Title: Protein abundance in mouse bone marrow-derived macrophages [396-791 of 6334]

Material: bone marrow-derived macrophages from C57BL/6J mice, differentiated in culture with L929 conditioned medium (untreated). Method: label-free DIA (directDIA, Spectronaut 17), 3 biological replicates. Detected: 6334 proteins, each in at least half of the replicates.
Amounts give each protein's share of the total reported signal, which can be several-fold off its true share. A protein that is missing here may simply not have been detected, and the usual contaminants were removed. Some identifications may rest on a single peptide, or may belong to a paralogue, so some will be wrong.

Gene	Name	Amount (%)	Found in
Oxr1	Oxidation resistance protein 1	0.037	3/3
Ptprc	Receptor-type tyrosine-protein phosphatase C	0.037	3/3
Ugt1a7	UDP-glucuronosyltransferase 1A7	0.037	3/3
Sirpa	Tyrosine-protein phosphatase non-receptor type substrate 1	0.037	3/3
Cyfip1	Cytoplasmic FMR1-interacting protein 1	0.037	3/3
Cdk1	Cyclin-dependent kinase 1	0.037	3/3
Txndc17	Thioredoxin domain-containing protein 17	0.037	3/3
Anxa6	Annexin A6	0.037	3/3
Eif3h	Eukaryotic translation initiation factor 3 subunit H	0.037	3/3
Cct7	T-complex protein 1 subunit eta	0.037	3/3
Sgpl1	Sphingosine-1-phosphate lyase 1	0.037	3/3
Rpl31	Large ribosomal subunit protein eL31	0.037	3/3
Kctd12	BTB/POZ domain-containing protein KCTD12	0.036	3/3
Rpl11	Large ribosomal subunit protein uL5	0.036	3/3
Srsf4	Serine/arginine-rich splicing factor 4	0.036	3/3
Txn	Thioredoxin	0.036	3/3
Fmnl1	Formin-like protein 1	0.036	3/3
Atp5mg	ATP synthase F(0) complex subunit g, mitochondrial	0.036	3/3
Ctsa	Lysosomal protective protein	0.036	3/3
Hexa	Beta-hexosaminidase subunit alpha	0.036	3/3
Stom	Stomatin	0.036	3/3
Marcks	Myristoylated alanine-rich C-kinase substrate	0.036	3/3
Psmd13	26S proteasome non-ATPase regulatory subunit 13	0.036	3/3
Stt3a	Dolichyl-diphosphooligosaccharide--protein glycosyltransferase subunit STT3A	0.036	3/3
Rps14	Small ribosomal subunit protein uS11	0.036	3/3
Cyb5b	Cytochrome b5 type B	0.036	3/3
Vps29	Vacuolar protein sorting-associated protein 29	0.036	3/3
Rps26	Small ribosomal subunit protein eS26	0.035	3/3
Myo1f	Unconventional myosin-If	0.035	3/3
Gsto1	Glutathione S-transferase omega-1	0.035	3/3
Ifitm3	Interferon-induced transmembrane protein 3	0.035	3/3
Stip1	Stress-induced-phosphoprotein 1	0.035	3/3
Atp6v0a1	V-type proton ATPase 116 kDa subunit a 1	0.035	3/3
Got1	Aspartate aminotransferase, cytoplasmic	0.035	3/3
Srsf2	Serine/arginine-rich splicing factor 2	0.035	3/3
Copa	Coatomer subunit alpha	0.035	3/3
Hnrnpf	Heterogeneous nuclear ribonucleoprotein F	0.035	3/3
Psma4	Proteasome subunit alpha type-4	0.035	3/3
Ipo5	Importin-5	0.035	3/3
Chmp4b	Charged multivesicular body protein 4b	0.035	3/3
Slc37a2	Glucose-6-phosphate exchanger SLC37A2	0.035	3/3
Cox4i1	Cytochrome c oxidase subunit 4 isoform 1, mitochondrial	0.035	3/3
Snrpd3	Small nuclear ribonucleoprotein Sm D3	0.035	3/3
Pa2g4	Proliferation-associated protein 2G4	0.035	3/3
Ncf2	Neutrophil cytosol factor 2	0.035	3/3
Hars1	Histidine--tRNA ligase, cytoplasmic	0.035	3/3
Rpl32	Large ribosomal subunit protein eL32	0.034	3/3
Sar1b	Small COPII coat GTPase SAR1B	0.034	3/3
Crip1	Cysteine-rich protein 1	0.034	3/3
Sh3bgrl	Adapter Sh3bgrl	0.034	3/3
Hmgb1	High mobility group protein B1	0.034	3/3
Rpl21	Large ribosomal subunit protein eL21	0.034	3/3
Anxa11	Annexin A11	0.034	3/3
Tpd52	Tumor protein D52	0.034	3/3
Vps26a	Vacuolar protein sorting-associated protein 26A	0.034	3/3
Nme1	Nucleoside diphosphate kinase A	0.034	3/3
Tardbp	TAR DNA-binding protein 43	0.034	3/3
Nudc	Nuclear migration protein nudC	0.034	3/3
Pak2	Serine/threonine-protein kinase PAK 2	0.034	3/3
Sfpq	Splicing factor, proline- and glutamine-rich	0.033	3/3
Syncrip	Heterogeneous nuclear ribonucleoprotein Q	0.033	3/3
Ube2n	Ubiquitin-conjugating enzyme E2 N	0.033	3/3
Plcg2	1-phosphatidylinositol 4,5-bisphosphate phosphodiesterase gamma-2	0.033	3/3
Rbmxl1	RNA binding motif protein, X-linked-like-1	0.033	3/3
Oat	Ornithine aminotransferase, mitochondrial	0.033	3/3
Slc25a11	Mitochondrial 2-oxoglutarate/malate carrier protein	0.033	3/3
Rac2	Ras-related C3 botulinum toxin substrate 2	0.033	3/3
Psmd14	26S proteasome non-ATPase regulatory subunit 14	0.033	3/3
Psmd3	26S proteasome non-ATPase regulatory subunit 3	0.033	3/3
Rps27l	Small ribosomal subunit protein eS27-like	0.033	3/3
Usp5	Ubiquitin carboxyl-terminal hydrolase 5	0.033	3/3
Bax	Apoptosis regulator BAX	0.033	3/3
Psmb3	Proteasome subunit beta type-3	0.033	3/3
Tmpo	Lamina-associated polypeptide 2, isoforms beta/delta/epsilon/gamma	0.033	3/3
Arf6	ADP-ribosylation factor 6	0.033	3/3
Snrpb/Snrpn	Small nuclear ribonucleoprotein-associated protein B	0.033	3/3
Cox6c	Cytochrome c oxidase subunit 6C	0.032	3/3
Vta1	Vacuolar protein sorting-associated protein VTA1 homolog	0.032	3/3
Prep	Prolyl endopeptidase	0.032	3/3
Tubb3	Tubulin beta-3 chain	0.032	2/3
Ifi203	Interferon-activable protein 203	0.032	3/3
Map2k1	Dual specificity mitogen-activated protein kinase kinase 1	0.032	3/3
Ifi204	Interferon-activable protein 204	0.032	3/3
Grn	Progranulin	0.032	3/3
Ap2b1	AP-2 complex subunit beta	0.032	3/3
Mpp1	55 kDa erythrocyte membrane protein	0.032	3/3
Ganab	Neutral alpha-glucosidase AB	0.032	3/3
Hmga1	High mobility group protein HMG-I/HMG-Y	0.032	3/3
Arf4	ADP-ribosylation factor 4	0.032	3/3
Clta	Clathrin light chain A	0.032	3/3
Atp5me	ATP synthase F(0) complex subunit e, mitochondrial	0.032	3/3
Idh1	Isocitrate dehydrogenase [NADP] cytoplasmic	0.032	3/3
Tmed9	Transmembrane emp24 domain-containing protein 9	0.032	3/3
Acly	ATP-citrate synthase	0.032	3/3
Pgls	6-phosphogluconolactonase	0.031	3/3
Hm13	Signal peptide peptidase	0.031	3/3
Gmfb	Glia maturation factor beta	0.031	3/3
Kcnab2	Voltage-gated potassium channel subunit beta-2	0.031	3/3
Rps15	Small ribosomal subunit protein uS19	0.031	3/3
Rps23	Small ribosomal subunit protein uS12	0.031	3/3
Tmem43	Transmembrane protein 43	0.031	3/3
Septin9	Septin-9	0.031	3/3
Prdx3	Thioredoxin-dependent peroxide reductase, mitochondrial	0.031	3/3
Fbl	rRNA 2'-O-methyltransferase fibrillarin	0.031	3/3
Vdac3	Non-selective voltage-gated ion channel VDAC3	0.031	3/3
Decr1	2,4-dienoyl-CoA reductase [(3E)-enoyl-CoA-producing], mitochondrial	0.031	3/3
Lrp1	Prolow-density lipoprotein receptor-related protein 1	0.031	3/3
Rab18	Ras-related protein Rab-18	0.031	3/3
Nherf1	Na(+)/H(+) exchange regulatory cofactor NHE-RF1	0.031	3/3
Ctsl	Procathepsin L	0.031	3/3
Eif3c	Eukaryotic translation initiation factor 3 subunit C	0.031	3/3
Psap	Prosaposin	0.031	3/3
Cox5a	Cytochrome c oxidase subunit 5A, mitochondrial	0.031	3/3
Dnajb11	DnaJ homolog subfamily B member 11	0.031	3/3
Mapre1	Microtubule-associated protein RP/EB family member 1	0.031	3/3
Fkbp2	Peptidyl-prolyl cis-trans isomerase FKBP2	0.031	3/3
Hk1	Hexokinase-1	0.031	3/3
Wipf1	WAS/WASL-interacting protein family member 1	0.031	3/3
Hnrnpl	Heterogeneous nuclear ribonucleoprotein L	0.031	3/3
Prkcd	Protein kinase C delta type	0.031	3/3
Hadhb	Trifunctional enzyme subunit beta, mitochondrial	0.031	3/3
Trim28	Transcription intermediary factor 1-beta	0.031	3/3
Hsd17b4	Peroxisomal multifunctional enzyme type 2	0.03	3/3
Slc3a2	Amino acid transporter heavy chain SLC3A2	0.03	3/3
Smc1a	Structural maintenance of chromosomes protein 1A	0.03	3/3
Stx7	Syntaxin-7	0.03	3/3
Set	Protein SET	0.03	3/3
Ahcy	Adenosylhomocysteinase	0.03	3/3
Ndufa4	Cytochrome c oxidase subunit NDUFA4	0.03	3/3
Ssr1	Translocon-associated protein subunit alpha	0.03	3/3
Mtco2	Cytochrome c oxidase subunit 2	0.03	3/3
Dld	Dihydrolipoyl dehydrogenase, mitochondrial	0.03	3/3
Hp1bp3	Heterochromatin protein 1-binding protein 3	0.03	3/3
Rab21	Ras-related protein Rab-21	0.03	3/3
Rps17	Small ribosomal subunit protein eS17	0.03	3/3
Cd44	CD44 antigen	0.03	3/3
Smarca5	SWI/SNF-related matrix-associated actin-dependent regulator of chromatin subfamily A member 5	0.03	3/3
Pepd	Xaa-Pro dipeptidase	0.03	3/3
Psmb6	Proteasome subunit beta type-6	0.029	3/3
H2-K1	H-2 class I histocompatibility antigen, K-B alpha chain	0.029	3/3
Slc25a13	Electrogenic aspartate/glutamate antiporter SLC25A13, mitochondrial	0.029	3/3
Rap2a	Ras-related protein Rap-2a	0.029	3/3
Hsd17b12	Very-long-chain 3-oxoacyl-CoA reductase	0.029	3/3
Lta4h	Leukotriene A-4 hydrolase	0.029	3/3
Pygl	Glycogen phosphorylase, liver form	0.029	3/3
Anp32b	Acidic leucine-rich nuclear phosphoprotein 32 family member B	0.029	3/3
Mthfd1	C-1-tetrahydrofolate synthase, cytoplasmic	0.029	3/3
Lman2	Vesicular integral-membrane protein VIP36	0.029	3/3
Nceh1	Neutral cholesterol ester hydrolase 1	0.029	3/3
Rab14	Ras-related protein Rab-14	0.029	3/3
Psat1	Phosphoserine aminotransferase	0.029	3/3
Ak2	Adenylate kinase 2, mitochondrial	0.029	3/3
Mvp	Major vault protein	0.029	3/3
Npm1	Nucleophosmin	0.029	3/3
Eif6	Eukaryotic translation initiation factor 6	0.029	3/3
Ap1b1	AP-1 complex subunit beta-1	0.029	3/3
Glrx	Glutaredoxin-1	0.029	3/3
Ptgr1	Prostaglandin reductase 1	0.029	3/3
Stab1	Stabilin-1	0.029	3/3
Adgre1	Adhesion G protein-coupled receptor E1	0.029	3/3
Adss2	Adenylosuccinate synthetase isozyme 2	0.028	3/3
Vps35	Vacuolar protein sorting-associated protein 35	0.028	3/3
Atp6v1e1	V-type proton ATPase subunit E 1	0.028	3/3
Eif4h	Eukaryotic translation initiation factor 4H	0.028	3/3
Vars1	Valine--tRNA ligase	0.028	3/3
Eif2s3y	Eukaryotic translation initiation factor 2 subunit 3, Y-linked	0.028	3/3
Atp6v1g1	V-type proton ATPase subunit G 1	0.028	3/3
Tor1aip1	Torsin-1A-interacting protein 1	0.028	3/3
Eif2s2	Eukaryotic translation initiation factor 2 subunit 2	0.028	3/3
Copz1	Coatomer subunit zeta-1	0.028	3/3
Tufm	Elongation factor Tu, mitochondrial	0.028	3/3
Wasf2	Actin-binding protein WASF2	0.028	3/3
Prkar1a	cAMP-dependent protein kinase type I-alpha regulatory subunit	0.028	3/3
Twf1	Twinfilin-1	0.028	3/3
Atp5pb	ATP synthase peripheral stalk subunit b, mitochondrial	0.028	3/3
Lasp1	LIM and SH3 domain protein 1	0.028	3/3
Psmd11	26S proteasome non-ATPase regulatory subunit 11	0.028	3/3
Idh3a	Isocitrate dehydrogenase [NAD] subunit alpha, mitochondrial	0.028	3/3
Clic4	Chloride intracellular channel protein 4	0.028	3/3
Prmt1	Protein arginine N-methyltransferase 1	0.028	3/3
Nampt	Nicotinamide phosphoribosyltransferase	0.028	3/3
Cpne3	Copine-3	0.028	3/3
Ctsc	Dipeptidyl peptidase 1	0.028	3/3
Dstn	Destrin	0.028	3/3
Ddx3x	ATP-dependent RNA helicase DDX3X	0.027	3/3
Fus	RNA-binding protein FUS	0.027	3/3
Ldhb	L-lactate dehydrogenase B chain	0.027	3/3
Baz2a	Bromodomain adjacent to zinc finger domain protein 2A	0.027	3/3
Etfa	Electron transfer flavoprotein subunit alpha, mitochondrial	0.027	3/3
Cdc37	Hsp90 co-chaperone Cdc37	0.027	3/3
Sf3b3	Splicing factor 3B subunit 3	0.027	3/3
Nono	Non-POU domain-containing octamer-binding protein	0.027	3/3
Lmnb2	Lamin-B2	0.027	3/3
Atp5f1c	ATP synthase F(1) complex subunit gamma, mitochondrial	0.027	3/3
Otub1	Ubiquitin thioesterase OTUB1	0.027	3/3
Eif3f	Eukaryotic translation initiation factor 3 subunit F	0.027	3/3
Napa	Alpha-soluble NSF attachment protein	0.027	3/3
Bub3	Mitotic checkpoint protein BUB3	0.027	3/3
Nans	N-acetylneuraminate-9-phosphate synthase	0.027	3/3
Ranbp1	Ran-specific GTPase-activating protein	0.027	3/3
Hmox1	Heme oxygenase 1	0.027	3/3
Srsf7	Serine/arginine-rich splicing factor 7	0.027	3/3
Psmd12	26S proteasome non-ATPase regulatory subunit 12	0.027	3/3
Pbk	Lymphokine-activated killer T-cell-originated protein kinase	0.027	3/3
Sec61b	Protein transport protein Sec61 subunit beta	0.027	3/3
Psma5	Proteasome subunit alpha type-5	0.027	3/3
Dync1h1	Cytoplasmic dynein 1 heavy chain 1	0.027	3/3
Fasn	Fatty acid synthase	0.027	3/3
Ruvbl2	RuvB-like 2	0.027	3/3
Ifi211	Interferon-activable protein 211	0.027	3/3
Cct5	T-complex protein 1 subunit epsilon	0.026	3/3
Cbx3	Chromobox protein homolog 3	0.026	3/3
Rab32	Ras-related protein Rab-32	0.026	3/3
Idi1	Isopentenyl-diphosphate Delta-isomerase 1	0.026	3/3
Glb1	Beta-galactosidase	0.026	3/3
Rab6a	Ras-related protein Rab-6A	0.026	3/3
Scyl2	SCY1-like protein 2	0.026	3/3
Psmd8	26S proteasome non-ATPase regulatory subunit 8	0.026	3/3
Ybx3	Y-box-binding protein 3	0.026	3/3
Plp2	Proteolipid protein 2	0.026	3/3
Ddx17	Probable ATP-dependent RNA helicase DDX17	0.026	3/3
Gsdmd	Gasdermin-D	0.026	3/3
Hpcal1	Hippocalcin-like protein 1	0.026	3/3
Rpl36	Large ribosomal subunit protein eL36	0.026	3/3
H3c2	Histone H3.2	0.026	3/3
Atp6v0c	V-type proton ATPase 16 kDa proteolipid subunit c	0.026	3/3
Pdha1	Pyruvate dehydrogenase E1 component subunit alpha, somatic form, mitochondrial	0.026	3/3
Elob	Elongin-B	0.026	3/3
Coro7	Coronin-7	0.026	3/3
Rpl10	Large ribosomal subunit protein uL16	0.026	3/3
Tmod3	Tropomodulin-3	0.026	3/3
Ankfy1	Rabankyrin-5	0.026	3/3
Rars1	Arginine--tRNA ligase, cytoplasmic	0.026	3/3
Rtn3	Reticulon-3	0.026	3/3
Upf1	Regulator of nonsense transcripts 1	0.026	3/3
Dpp7	Dipeptidyl peptidase 2	0.026	3/3
Arcn1	Coatomer subunit delta	0.026	3/3
Rps24	Small ribosomal subunit protein eS24	0.026	3/3
Kif5b	Kinesin-1 heavy chain	0.026	3/3
Atox1	Copper transport protein ATOX1	0.025	3/3
Ap2m1	AP-2 complex subunit mu	0.025	3/3
Ddx21	Nucleolar RNA helicase 2	0.025	3/3
Chmp2a	Charged multivesicular body protein 2a	0.025	3/3
Gyg1	Glycogenin-1	0.025	3/3
Psmc2	26S proteasome regulatory subunit 7	0.025	3/3
Rpl29	Large ribosomal subunit protein eL29	0.025	3/3
Prkcsh	Glucosidase 2 subunit beta	0.025	3/3
Sugt1	Protein SGT1 homolog	0.025	3/3
Pik3ap1	Phosphoinositide 3-kinase adapter protein 1	0.025	3/3
Arhgef1	Rho guanine nucleotide exchange factor 1	0.025	3/3
Isyna1	Inositol-3-phosphate synthase 1	0.025	3/3
Impa1	Inositol monophosphatase 1	0.025	3/3
Gnb2	Guanine nucleotide-binding protein G(I)/G(S)/G(T) subunit beta-2	0.025	3/3
Tapbp	Tapasin	0.025	3/3
Mcm3	DNA replication licensing factor MCM3	0.025	3/3
Ncstn	Nicastrin	0.025	3/3
Actbl2	Beta-actin-like protein 2	0.025	3/3
Scp2	Sterol carrier protein 2	0.025	3/3
C1qc	Complement C1q subcomponent subunit C	0.025	3/3
Dnm2	Dynamin-2	0.025	3/3
Fnbp1	Formin-binding protein 1	0.025	3/3
Plek	Pleckstrin	0.025	3/3
Adss1	Adenylosuccinate synthetase isozyme 1	0.025	3/3
Nars1	Asparagine--tRNA ligase, cytoplasmic	0.025	3/3
Renbp	N-acylglucosamine 2-epimerase	0.025	3/3
Mapk3	Mitogen-activated protein kinase 3	0.025	3/3
Abi1	Abl interactor 1	0.025	3/3
Hmgb2	High mobility group protein B2	0.025	3/3
Akr1b8	Aldose reductase-related protein 2	0.025	3/3
C1qbp	Complement component 1 Q subcomponent-binding protein, mitochondrial	0.024	3/3
Cd36	Platelet glycoprotein 4	0.024	3/3
Sqstm1	Sequestosome-1	0.024	3/3
Ap2s1	AP-2 complex subunit sigma	0.024	3/3
Dhfr	Dihydrofolate reductase	0.024	3/3
Snrpd1	Small nuclear ribonucleoprotein Sm D1	0.024	3/3
Naa15	N-alpha-acetyltransferase 15, NatA auxiliary subunit	0.024	3/3
Sub1	Activated RNA polymerase II transcriptional coactivator p15	0.024	3/3
Api5	Apoptosis inhibitor 5	0.024	3/3
Kpnb1	Importin subunit beta-1	0.024	3/3
Psma2	Proteasome subunit alpha type-2	0.024	3/3
Psmb1	Proteasome subunit beta type-1	0.024	3/3
Abhd12	Lysophosphatidylserine lipase ABHD12	0.024	3/3
Uggt1	UDP-glucose:glycoprotein glucosyltransferase 1	0.024	3/3
Ppp1ca	Serine/threonine-protein phosphatase PP1-alpha catalytic subunit	0.024	3/3
Copb1	Coatomer subunit beta	0.024	3/3
Acadm	Medium-chain specific acyl-CoA dehydrogenase, mitochondrial	0.024	3/3
Tbcb	Tubulin-folding cofactor B	0.024	3/3
M6pr	Cation-dependent mannose-6-phosphate receptor	0.024	3/3
Hdlbp	Vigilin	0.024	3/3
Rrbp1	Ribosome-binding protein 1	0.024	3/3
Mtg1	Mitochondrial ribosome-associated GTPase 1	0.024	3/3
Septin11	Septin-11	0.024	3/3
Ptk2b	Protein-tyrosine kinase 2-beta	0.024	3/3
Rbm3	RNA-binding protein 3	0.024	3/3
Rab2a	Ras-related protein Rab-2A	0.024	3/3
Ap2a1	AP-2 complex subunit alpha-1	0.024	3/3
Ube2d3/Ube2d2	Ubiquitin-conjugating enzyme E2 D3	0.024	3/3
Srm	Spermidine synthase	0.024	3/3
Hyou1	Hypoxia up-regulated protein 1	0.024	3/3
Paics	Bifunctional phosphoribosylaminoimidazole carboxylase/phosphoribosylaminoimidazole succinocarboxamide synthetase	0.024	3/3
Tbc1d8b	TBC1 domain family member 8B	0.024	3/3
Naca	Nascent polypeptide-associated complex subunit alpha, muscle-specific form	0.023	3/3
Mad2l1	Mitotic spindle assembly checkpoint protein MAD2A	0.023	3/3
Rab10	Ras-related protein Rab-10	0.023	3/3
Immt	MICOS complex subunit Mic60	0.023	3/3
Ugp2	UTP--glucose-1-phosphate uridylyltransferase	0.023	3/3
Dlst	Dihydrolipoyllysine-residue succinyltransferase component of 2-oxoglutarate dehydrogenase complex, mitochondrial	0.023	3/3
Eno3	Beta-enolase	0.023	3/3
Cd180	CD180 antigen	0.023	3/3
Ywhaq	14-3-3 protein theta	0.023	3/3
Idh2	Isocitrate dehydrogenase [NADP], mitochondrial	0.023	3/3
Hck	Tyrosine-protein kinase HCK	0.023	3/3
Retreg1	Reticulophagy regulator 1	0.023	3/3
Clasp1	CLIP-associating protein 1	0.023	3/3
Asph	Aspartyl/asparaginyl beta-hydroxylase	0.023	3/3
Elmo1	Engulfment and cell motility protein 1	0.023	3/3
Ssrp1	FACT complex subunit SSRP1	0.023	3/3
Tpp1	Tripeptidyl-peptidase 1	0.023	3/3
Myo1g	Unconventional myosin-Ig	0.023	3/3
Psmb4	Proteasome subunit beta type-4	0.023	3/3
Mgst3	Glutathione S-transferase 3, mitochondrial	0.023	3/3
Mybbp1a	Myb-binding protein 1A	0.023	3/3
Ptpa	Serine/threonine-protein phosphatase 2A activator	0.023	3/3
Atp6v1c1	V-type proton ATPase subunit C 1	0.023	3/3
Aacs	Acetoacetyl-CoA synthetase	0.023	3/3
Rbm14	RNA-binding protein 14	0.023	3/3
Niban2	Protein Niban 2	0.023	3/3
Snrpa1	U2 small nuclear ribonucleoprotein A'	0.023	3/3
Cyba	Cytochrome b-245 light chain	0.023	3/3
Gba1	Lysosomal acid glucosylceramidase	0.023	3/3
Pitpna	Phosphatidylinositol transfer protein alpha isoform	0.023	3/3
Mydgf	Myeloid-derived growth factor	0.023	3/3
Glmp	Glycosylated lysosomal membrane protein	0.023	3/3
Cox5b	Cytochrome c oxidase subunit 5B, mitochondrial	0.023	3/3
Actr1a	Alpha-centractin	0.023	3/3
Tecr	Very-long-chain enoyl-CoA reductase	0.023	3/3
Sec11a	Signal peptidase complex catalytic subunit SEC11A	0.023	3/3
Eif3i	Eukaryotic translation initiation factor 3 subunit I	0.023	3/3
Pafah1b1	Platelet-activating factor acetylhydrolase IB subunit beta	0.023	3/3
Spcs3	Signal peptidase complex subunit 3	0.023	3/3
Pitpnb	Phosphatidylinositol transfer protein beta isoform	0.023	3/3
C1qb	Complement C1q subcomponent subunit B	0.022	3/3
Dhx9	ATP-dependent RNA helicase A	0.022	3/3
Oas1a	2'-5'-oligoadenylate synthase 1A	0.022	3/3
Pdlim5	PDZ and LIM domain protein 5	0.022	3/3
Caprin1	Caprin-1	0.022	3/3
Atp6v1h	V-type proton ATPase subunit H	0.022	3/3
Acp1	Low molecular weight phosphotyrosine protein phosphatase	0.022	3/3
Rttn	Rotatin	0.022	3/3
Gltp	Glycolipid transfer protein	0.022	3/3
Arhgap1	Rho GTPase-activating protein 1	0.022	3/3
Ogdh	2-oxoglutarate dehydrogenase complex component E1	0.022	3/3
Dnaja2	DnaJ homolog subfamily A member 2	0.022	3/3
Lap3	Cytosol aminopeptidase	0.022	3/3
Atp1b3	Sodium/potassium-transporting ATPase subunit beta-3	0.022	3/3
Sdf2l1	Stromal cell-derived factor 2-like protein 1	0.022	3/3
Hist2h2aa1	Histone H2A type 2-A	0.022	3/3
Nagk	N-acetyl-D-glucosamine kinase	0.022	3/3
Spcs2	Signal peptidase complex subunit 2	0.022	3/3
Ddt	D-dopachrome decarboxylase	0.022	3/3
Mapk1	Mitogen-activated protein kinase 1	0.022	3/3
Xdh	Xanthine dehydrogenase/oxidase	0.022	3/3
Blmh	Bleomycin hydrolase	0.022	3/3
Hnrnpa0	Heterogeneous nuclear ribonucleoprotein A0	0.022	3/3
Atp5pd	ATP synthase peripheral stalk subunit d, mitochondrial	0.022	3/3
Nsf	Vesicle-fusing ATPase	0.022	3/3
Eif3b	Eukaryotic translation initiation factor 3 subunit B	0.022	3/3
Syngr1	Synaptogyrin-1	0.022	3/3
Eif3l	Eukaryotic translation initiation factor 3 subunit L	0.022	3/3
Psmd1	26S proteasome non-ATPase regulatory subunit 1	0.022	3/3
Txnl1	Thioredoxin-like protein 1	0.022	3/3
Eif3g	Eukaryotic translation initiation factor 3 subunit G	0.022	3/3
Ddx39b	Spliceosome RNA helicase Ddx39b	0.021	3/3
Apbb1ip	Amyloid beta A4 precursor protein-binding family B member 1-interacting protein	0.021	3/3
Arl6ip5	PRA1 family protein 3	0.021	3/3
Acadl	Long-chain specific acyl-CoA dehydrogenase, mitochondrial	0.021	3/3
Man2b1	Lysosomal alpha-mannosidase	0.021	3/3
Hsd17b10	3-hydroxyacyl-CoA dehydrogenase type-2	0.021	3/3
Shmt2	Serine hydroxymethyltransferase, mitochondrial	0.021	3/3
Vcl	Vinculin	0.021	3/3
Ppp1cc	Serine/threonine-protein phosphatase PP1-gamma catalytic subunit	0.021	3/3
Lgals9	Galectin-9	0.021	3/3
Dek	Protein DEK	0.021	3/3
Dlat	Dihydrolipoyllysine-residue acetyltransferase component of pyruvate dehydrogenase complex, mitochondrial	0.021	3/3
Fau	Ubiquitin-like FUBI-ribosomal protein eS30 fusion protein	0.021	3/3
Psma3	Proteasome subunit alpha type-3	0.021	3/3
Dnase2	Deoxyribonuclease-2-alpha	0.021	3/3
Jpt2	Jupiter microtubule associated homolog 2	0.021	3/3
Snx12	Sorting nexin-12	0.021	3/3
Gspt1	Eukaryotic peptide chain release factor GTP-binding subunit ERF3A	0.021	3/3
Colgalt1	Procollagen galactosyltransferase 1	0.021	3/3
Prps1	Ribose-phosphate pyrophosphokinase 1	0.021	3/3
Srgap2	SLIT-ROBO Rho GTPase-activating protein 2	0.021	3/3
Ncf4	Neutrophil cytosol factor 4	0.021	3/3
Rab31	Ras-related protein Rab-31	0.021	3/3
Epb41l2	Band 4.1-like protein 2	0.021	3/3